Small ribosomal subunit protein uS4c (rps4), Phaeodactylum tricornutum

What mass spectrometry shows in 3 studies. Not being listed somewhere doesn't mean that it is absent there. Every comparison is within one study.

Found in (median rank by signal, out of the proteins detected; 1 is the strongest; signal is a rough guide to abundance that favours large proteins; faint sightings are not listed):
• cultured cells | #340 of 3800 (3 studies, 280 to 770)
• cultured cells (Phaeodactylum tricornutum with Rhodophyticola sp.) | #680 of 4600 (1 study)
• cultured cells (Phaeodactylum tricornutum with Marinobacter sp.) | #730 of 4300 (1 study)

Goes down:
• nitrogen starvation (no nitrate) vs nitrogen-rich medium, 7 days — cultured Phaeodactylum tricornutum cells — 3.3-fold (n=3)